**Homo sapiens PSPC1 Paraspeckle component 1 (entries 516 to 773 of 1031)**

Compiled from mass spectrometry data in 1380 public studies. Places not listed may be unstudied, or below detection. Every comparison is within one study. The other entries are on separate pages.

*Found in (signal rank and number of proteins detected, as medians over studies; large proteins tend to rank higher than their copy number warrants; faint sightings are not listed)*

brain microvascular endothelial cells — no. 1200 of 4900 (5 studies, 840 to 1500)
HCC1937 cells — no. 1100 of 4100 (1 study)
A549 cells (Homo sapiens with Severe acute respiratory syndrome coronavirus 2) — no. 1100 of 4100 (4 studies, 960 to 1600)
RPE1 cells — no. 970 of 3000 (5 studies, 720 to 1300)
SK-N-SH cells (Homo sapiens with West Nile virus) — no. 1000 of 3200 (1 study)
pancreatic β-like cell spheroids — no. 860 of 2400 (1 study)
adrenal gland — no. 1400 of 6300 (3 studies, 1100 to 1800)
breast lobules — no. 530 of 900 (1 study)
colon — no. 1200 of 4300 (9 studies, middle half 950 to 1400)
LGG275 astrocytoma cells — no. 1300 of 5300 (1 study)
valve interstitial cells — no. 1600 of 7600 (1 study)
T24 cells — no. 980 of 3000 (3 studies, 880 to 1100)
KGN cells — no. 1100 of 4100 (3 studies, 720 to 1800)
MDA-MB-435 cells — no. 810 of 2000 (1 study)
umbilical cord blood — no. 840 of 2200 (1 study)
A549 cells (Homo sapiens with Influenza B virus) — no. 1300 of 5300 (1 study)
umbilical vein endothelial cells — no. 1300 of 5400 (5 studies, 700 to 1700)
imBMEP-A cells — no. 1100 of 3500 (1 study)
colorectal tumor — no. 1200 of 4000 (5 studies, 980 to 1300)
HEL cells — no. 1400 of 5500 (1 study)
GAMG cells — no. 1500 of 7000 (2 studies, 1300 to 1700)
HFF-1 cells (Homo sapiens with Monkeypox virus) — no. 1000 of 3000 (1 study)
trophectoderm stem cells — no. 1000 of 3000 (1 study)
lung tumor — no. 1300 of 4700 (5 studies, 1100 to 2300)
HEK293T cells (Homo sapiens with Severe acute respiratory syndrome coronavirus 2) — no. 1300 of 5200 (1 study)
hTERT-BJ-5ta fibroblasts — no. 880 of 2300 (1 study)
iPSC-derived neural stem cells — no. 710 of 1500 (1 study)
SKOV3-IP1 cells — no. 1500 of 6300 (1 study)
CA1 region of hippocampus — no. 1300 of 5300 (1 study)
dermal lymphatic endothelial cells — no. 1300 of 4600 (1 study)
U-87 MG cells — no. 1600 of 7400 (3 studies, 1600 to 2000)
SK-N-SH cells — no. 1100 of 3300 (1 study)
MDA-MB-468 cells — no. 1400 of 5600 (5 studies, 880 to 2100)
induced hepatocytes — no. 1400 of 5900 (1 study)
duodenum — no. 690 of 1300 (2 studies, 590 to 780)
placenta — no. 950 of 2500 (1 study)
brain — no. 1300 of 4700 (5 studies, 1200 to 1800)
Capan-2 cells — no. 930 of 2400 (3 studies, 870 to 1500)
pancreatic islets — no. 1300 of 4700 (3 studies, 890 to 2000)
aortic smooth muscle cells — no. 1400 of 5300 (1 study)
fibroblasts (Homo sapiens with Murine respirovirus) — no. 1600 of 7300 (1 study)
LPS141 cells — no. 1600 of 6600 (1 study)
metastatic pancreatic ductal adenocarcinoma tumor — no. 1600 of 7000 (1 study)
breast — no. 1200 of 4200 (4 studies, 950 to 2400)
NLF cells — no. 1100 of 3600 (1 study)
HGEK-16 gingival keratinocytes (Homo sapiens with Aggregatibacter aphrophilus with Aggregatibacter actinomycetemcomitans) — no. 1100 of 3300 (1 study)
NCH82 cells — no. 980 of 2600 (1 study)
BLM cells — no. 1700 of 7700 (1 study)
ECRF24 cells — no. 1100 of 3300 (1 study)
bone marrow mesenchymal stem cells — no. 1400 of 5500 (2 studies, 1100 to 1800)
cerebral cortex — no. 1300 of 4600 (6 studies, 250 to 1500)
mature monocyte-derived dendritic cells (Homo sapiens with human herpesvirus 1) — no. 1200 of 3800 (1 study)
pelvis bone marrow — no. 1400 of 5500 (1 study)
HGEK-16 gingival keratinocytes — no. 1100 of 3100 (1 study)
PL45 cells — no. 970 of 2500 (1 study)
BPH1 cells — no. 770 of 1600 (1 study)
stem cell-derived cardiomyocyte aggregates — no. 1200 of 4000 (1 study)
HGEK-16 gingival keratinocytes (Homo sapiens with Aggregatibacter aphrophilus) — no. 1100 of 3300 (1 study)
H4 cells — no. 1400 of 5100 (1 study)
pancreatic stellate cells — no. 1300 of 4200 (1 study)
cartilage chondrocytes — no. 1100 of 3100 (1 study)
N/TERT keratinocytes — no. 1400 of 4700 (1 study)
BEAS-2B cells — no. 1400 of 5100 (2 studies, 1200 to 1600)
blood neutrophils — no. 1200 of 4000 (7 studies, 770 to 1800)
HBEC3-KT cells — no. 1400 of 4600 (1 study)
pancreatic tumor epithelium — no. 1100 of 3200 (1 study)
A431 cells — no. 1600 of 6200 (4 studies, 560 to 1900)
astrocytes — no. 1400 of 4800 (2 studies, 1300 to 1500)
fibroblasts (Homo sapiens with human cytomegalovirus) — no. 1600 of 6600 (1 study)
A673 cells — no. 1500 of 5900 (2 studies, 1200 to 1800)
MNT-1 cells — no. 1500 of 5800 (2 studies, 1200 to 1900)
U251 cells — no. 1500 of 5400 (3 studies, 630 to 1600)
mesenchymal stem cells — no. 1400 of 4800 (4 studies, 1100 to 2000)
stratum corneum — no. 1200 of 3500 (1 study)
H1299 cells — no. 1700 of 7300 (3 studies, 1400 to 2200)
maternal-fetal contact region — no. 700 of 1200 (1 study)
esophagus — no. 1400 of 4600 (4 studies, 980 to 1700)
mature scar — no. 760 of 1400 (1 study)
kidney tubules — no. 1400 of 5000 (1 study)
A549-ACE2 cells (Homo sapiens with Severe acute respiratory syndrome-related coronavirus) — no. 1500 of 5700 (1 study)
small airway — no. 1000 of 2600 (1 study)
HFFF2 cells — no. 1700 of 6700 (1 study)
ovary — no. 1200 of 3600 (2 studies, 1200 to 1300)
SiHa cells — no. 770 of 1400 (1 study)
osteoblasts — no. 1700 of 7100 (1 study)
honeycomb cyst airway — no. 1200 of 3500 (1 study)
HPAF-II cells — no. 1300 of 3800 (2 studies, 970 to 1600)
MRC-5 cells (Homo sapiens with Simian adenovirus Y25 with Severe acute respiratory syndrome coronavirus 2) — no. 1600 of 5900 (1 study)
monocytes (Homo sapiens with Zika virus) — no. 1100 of 2800 (1 study)
HSC-6 cells — no. 1200 of 3200 (1 study)
skin fibroblasts — no. 1300 of 4100 (9 studies, middle half 1000 to 1400)
Panc-1 cells — no. 1600 of 5900 (7 studies, 1200 to 2300)
Caki-1 cells — no. 980 of 2200 (3 studies, 820 to 1100)
intermediate monocytes — no. 1300 of 4100 (1 study)
A-498 cells — no. 1500 of 5300 (2 studies, 1100 to 2000)
C-33 A cells — no. 770 of 1400 (1 study)
intestinal epithelial cell monolayers — no. 1600 of 5500 (1 study)
BJ-5ta cells — no. 1700 of 6400 (1 study)
meibomian gland carcinoma cells — no. 1300 of 3800 (1 study)
cancer-associated fibroblasts — no. 1700 of 6700 (2 studies, 1000 to 2500)
H292 cells — no. 860 of 1700 (1 study)
differentiated SH-SY5Y cells — no. 770 of 1300 (1 study)
MDA-MB-231-LM2 cells — no. 1600 of 5600 (1 study)
intrahepatic cholangiocarcinoma cell lines — no. 1100 of 2700 (1 study)
HCA2 fibroblasts — no. 950 of 2000 (1 study)
skull — no. 1400 of 4200 (2 studies, 1100 to 1600)
paraganglioma — no. 1300 of 3500 (1 study)
WI-38 cells — no. 1100 of 2500 (1 study)
esophageal epithelium — no. 1100 of 2500 (1 study)
LM2 cells — no. 1900 of 7400 (1 study)
ES-2 cells — no. 1500 of 4800 (1 study)
pancreatic tumor — no. 1500 of 5100 (4 studies, 1400 to 1800)
skull bone marrow — no. 1400 of 4300 (1 study)
monocyte-derived mature dendritic cells (Homo sapiens with Human alphaherpesvirus 2) — no. 1400 of 3900 (1 study)
monocyte-derived mature dendritic cells (Homo sapiens with Human alphaherpesvirus 1) — no. 1400 of 3900 (1 study)
MKN cells — no. 1000 of 2200 (1 study)
hippocampus — no. 1400 of 4200 (3 studies, 1300 to 1900)
pancreas — no. 1300 of 3600 (6 studies, 600 to 1800)
neutrophils — no. 1300 of 3200 (3 studies, 1200 to 1600)
MRC-5 cells — no. 1500 of 4700 (2 studies, 1500 to 1600)
glioblastoma primary cells — no. 1200 of 3200 (1 study)
colon goblet cells — no. 1800 of 6800 (1 study)
lymph node — no. 990 of 2000 (1 study)
RPTEC/TERT1 cells — no. 1300 of 3300 (2 studies, 1000 to 1600)
head and neck squamous cell carcinoma tumor — no. 2100 of 9200 (1 study)
frontal cortex — no. 1400 of 3900 (4 studies, 1100 to 1900)
ileum — no. 1300 of 3500 (1 study)
HaCaT cells — no. 1400 of 3900 (7 studies, 980 to 1800)
glioblastoma stem cells — no. 1200 of 2900 (2 studies, 1100 to 1400)
kidney — no. 1300 of 3400 (6 studies, 730 to 2100)
skin-derived mast cells — no. 1400 of 4100 (1 study)
colon mucosa — no. 1400 of 3700 (4 studies, 1200 to 1400)
exocrine pancreas — no. 1700 of 5800 (2 studies, 1500 to 2000)
H4 neuroglioma cells — no. 1400 of 3500 (1 study)
CHME3 cells — no. 1400 of 3800 (1 study)
skin — no. 1400 of 3400 (9 studies, middle half 1200 to 1800)
HCC827 cells — no. 1600 of 4500 (2 studies, 510 to 2600)
SCC-25 cells — no. 1300 of 3300 (1 study)
CD8+ T cells — no. 1200 of 2600 (3 studies, 870 to 2000)
pancreatic cancer cell lines — no. 1400 of 3500 (1 study)
HFE cells — no. 950 of 1700 (1 study)
SQ20B cells — no. 1300 of 3200 (1 study)
ReN-derived astrocytes — no. 1100 of 2300 (1 study)
thyroid gland — no. 1500 of 4100 (2 studies, 1000 to 2000)
mature monocyte-derived dendritic cells — no. 1400 of 3800 (1 study)
lung microvascular endothelial cells — no. 1600 of 4600 (1 study)
pancreatic ductal adenocarcinoma cells — no. 890 of 1400 (1 study)
dermis — no. 1200 of 2500 (2 studies, 1100 to 1300)
NCI-H2030 cells — no. 1800 of 5600 (2 studies, 1100 to 2400)
lung alveoli — no. 970 of 1700 (1 study)
heart left ventricle — no. 1900 of 6800 (2 studies, 1600 to 2200)
mammary epithelial and breast cancer cell lines — no. 1500 of 4300 (1 study)
ascending colon — no. 1100 of 2300 (1 study)
foreskin fibroblasts — no. 1300 of 3000 (3 studies, 1000 to 1700)
differentiated neural progenitor cells — no. 1800 of 5900 (1 study)
lung — no. 1600 of 4700 (7 studies, 630 to 2000)
jejunal enterocytes — no. 1900 of 6200 (1 study)
NCI-H1650 cells — no. 1400 of 3300 (1 study)
dermal fibroblasts — no. 1700 of 5300 (10 studies, middle half 1200 to 2100)
jejunal mucosa — no. 1900 of 6400 (1 study)
circulating osteoprogenitor cells — no. 1300 of 2900 (1 study)
NIH:OVCAR-3 cells — no. 1700 of 4900 (1 study)
SUIT-2 cells — no. 1100 of 2300 (2 studies, 1000 to 1300)
mature monocyte-derived dendritic cells (Homo sapiens with human herpesvirus 2) — no. 1500 of 3800 (1 study)
intestine — no. 1200 of 2600 (1 study)
internal thoracic artery endothelial cells — no. 1300 of 3000 (1 study)
hippocampal graft (Homo sapiens with Mus musculus) — no. 2100 of 7600 (1 study)
menstrual blood-derived mesenchymal stem cells — no. 870 of 1300 (1 study)
bone marrow mesenchymal progenitor cells — no. 1400 of 3500 (1 study)
786-O cells — no. 1100 of 1900 (2 studies, 880 to 1300)
A431/CCKBR cells — no. 1500 of 3500 (1 study)
SW1710 cells — no. 1200 of 2500 (1 study)
monocyte-derived macrophages — no. 1800 of 5700 (7 studies, 930 to 2500)
OE33 cells — no. 1700 of 4600 (2 studies, 1100 to 2200)
SNU-387 cells — no. 2000 of 6300 (2 studies, 1300 to 2600)
dental pulp stem cells — no. 1600 of 4400 (1 study)
bone marrow mesenchymal stromal cells — no. 1700 of 4800 (2 studies, 1500 to 2000)
JHOC-5 cells — no. 2000 of 6900 (2 studies, 2000 to 2100)
CaOV3 cells — no. 1800 of 5000 (1 study)
organotypic epidermis — no. 2000 of 6700 (1 study)
monocyte-derived mature dendritic cells — no. 1500 of 3900 (1 study)
LM3 cells — no. 1800 of 5300 (1 study)
cardiac microtissue — no. 1400 of 3300 (1 study)
iris — no. 1300 of 2800 (1 study)
epidermal keratinocytes — no. 1400 of 3400 (2 studies, 890 to 2000)
1321N1 cells — no. 2600 of 11000 (1 study)
fibroblastic foci — no. 910 of 1300 (1 study)
MCF7-TR cells — no. 1400 of 3100 (1 study)
Patu-T cells — no. 1300 of 2800 (1 study)
prostate — no. 1300 of 2500 (3 studies, 960 to 1700)
SNU-423 cells — no. 2100 of 6600 (1 study)
skin organoid epidermis — no. 2100 of 7100 (1 study)
alveolar type 2 epithelial cells — no. 1300 of 2600 (1 study)
HPDE cells — no. 1300 of 2500 (1 study)
JSQ-3 cells — no. 1500 of 3300 (1 study)
WPMY-1 cells — no. 1400 of 3100 (1 study)
placenta barrier model — no. 2200 of 7000 (1 study)
UM-UC-3 cells — no. 1700 of 4100 (2 studies, 1600 to 1700)
adrenal medulla — no. 1300 of 2400 (1 study)
amniotic fluid cells — no. 1400 of 2700 (1 study)
SUIT-2.028 cells — no. 1100 of 1700 (1 study)
temporal cortex — no. 1800 of 4800 (2 studies, 1700 to 1900)
microglia — no. 2200 of 7200 (1 study)
Hs 766T cells — no. 1300 of 2400 (2 studies, 1100 to 1500)
SCaBER cells — no. 1900 of 5400 (1 study)
thyroid — no. 1100 of 1900 (1 study)
UMRC-2 cells — no. 1300 of 2400 (1 study)
premotor cortex — no. 1600 of 3700 (1 study)
NCI-H292 cells — no. 1200 of 2000 (1 study)
olfactory neuroepithelial cells — no. 1400 of 2900 (1 study)
CFPAC-1 cells — no. 1200 of 2200 (2 studies, 1100 to 1400)
gastric tumor tissue immune cells — no. 1100 of 1600 (1 study)
OVSAHO cells — no. 1900 of 5000 (1 study)
HPNE cells — no. 1900 of 4900 (1 study)
PANC-1 and stellate cell co-culture — no. 1300 of 2200 (1 study)
heart — no. 1700 of 4200 (3 studies, 1000 to 2000)
substantia nigra — no. 1900 of 5000 (2 studies, 1900 to 2000)
LNCaP-abl cells — no. 1200 of 1900 (1 study)
myospheres — no. 1300 of 2500 (1 study)
nasal mucosa — no. 1700 of 4000 (1 study)
cultured breast cell line — no. 2300 of 6900 (1 study)
coronary artery smooth muscle cells — no. 1700 of 3600 (2 studies, 1500 to 1800)
SW480 and SW620 cells — no. 1700 of 3700 (1 study)
synovial membrane — no. 2300 of 7000 (1 study)
meninges — no. 1500 of 3100 (1 study)
CD8+ T cell clones — no. 1500 of 2800 (1 study)
myotubes — no. 1400 of 2500 (3 studies, 1300 to 1700)
epidermis of skin equivalent — no. 1700 of 3700 (1 study)
trigeminal ganglion — no. 1300 of 2300 (1 study)
myoblasts — no. 1400 of 2700 (2 studies, 1200 to 1700)
left ventricle myocardium — no. 1500 of 2800 (1 study)
left ventricle — no. 2200 of 6200 (3 studies, 2200 to 2400)
cardiac fibroblasts — no. 1800 of 3900 (1 study)
epithelium overlying fibroblastic foci — no. 1400 of 2500 (1 study)
keratinocytes — no. 1800 of 4100 (6 studies, 1500 to 2000)
amygdala — no. 1200 of 1700 (1 study)
exocrine pancreas parenchyma — no. 2200 of 5900 (1 study)
myoblasts (Homo sapiens with Zika virus) — no. 1600 of 3300 (1 study)
Tig120 fibroblasts — no. 1700 of 3500 (1 study)
kidney cortex — no. 1900 of 4600 (2 studies, 1900 to 2000)
2-cell embryo — no. 2200 of 6100 (1 study)
SCC61 cells — no. 1600 of 3300 (1 study)
brown adipocytes — no. 1600 of 3100 (1 study)
intestinal organoid monolayers (Homo sapiens with microbial community) — no. 2300 of 6300 (1 study)
H226 cells — no. 1600 of 3100 (1 study)
hepatocyte-like cells — no. 1700 of 3300 (1 study)
bronchial epithelial cells — no. 2000 of 4600 (2 studies, 1600 to 2300)
RCC4 cells — no. 2300 of 6300 (1 study)
meningioma — no. 1400 of 2100 (1 study)
GSC456 glioblastoma stem cells — no. 2400 of 7000 (1 study)
olfactory bulb — no. 1600 of 3000 (2 studies, 1000 to 2200)
RERF-LC-KJ cells — no. 1700 of 3300 (1 study)
limbal epithelial stem cells — no. 1900 of 4100 (1 study)
olfactory mucosa — no. 1700 of 3300 (1 study)
iPSC-derived macrophages — no. 2000 of 4500 (4 studies, 680 to 2700)
germinal vesicle oocytes — no. 2300 of 6000 (1 study)
BxPC-3 cells — no. 1700 of 3300 (3 studies, 1200 to 1700)
gingival crevicular fluid (Homo sapiens with microbial community) — no. 1500 of 2500 (1 study)